**Saccharomyces cerevisiae Putative uridine kinase DAS2 (DAS2) [Q12084]**

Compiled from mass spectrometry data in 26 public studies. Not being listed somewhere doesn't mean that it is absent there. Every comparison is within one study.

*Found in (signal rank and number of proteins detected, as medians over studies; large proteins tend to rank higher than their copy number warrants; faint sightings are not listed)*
* cultured cells	no. 2000 of 4000 (23 studies, middle half 1700 to 2500)

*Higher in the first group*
* BY4741 yeast cells; NatB catalytic subunit (naa20) knockout vs wild type, both in synthetic complete medium at 30 °C: 2-fold (n=4)
* Saccharomyces cerevisiae cells; 37 °C for 60 min vs 25 °C, Hsf1-depleted Msn2/4-deleted cells: 2.1-fold (n=3)
* Saccharomyces cerevisiae anchor-away strain cells; 42 °C for 30 min vs 25 °C, control strain: 4.8-fold (n=3)
* Saccharomyces cerevisiae anchor-away strain cells; 42 °C for 30 min vs 25 °C, Hsf1-depleted Msn2/4-deleted cells: 2.6-fold (n=3)

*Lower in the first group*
* wild-type Saccharomyces cerevisiae cells grown in SCD medium; tunicamycin (4 h) vs untreated: 2.1-fold (n=4)
* wild-type Saccharomyces cerevisiae cells grown in SCD medium; tunicamycin (4 h) vs untreated, in rpn4 deletion cells: 1.8-fold (n=4)
* Saccharomyces cerevisiae cells; 42 °C for 60 min vs 25 °C, wild type: 2.2-fold (n=3)
* whole-cell homogenate of Saccharomyces cerevisiae (strain SSY122) cells grown in SCD medium; 8 mM DTT (2 h) vs untreated: 1.5-fold (n=3)
* whole-cell homogenate of Saccharomyces cerevisiae (strain SSY122) cells grown in SCD medium; 2 ug/ml tunicamycin (3 h) vs untreated: 1.8-fold (n=3)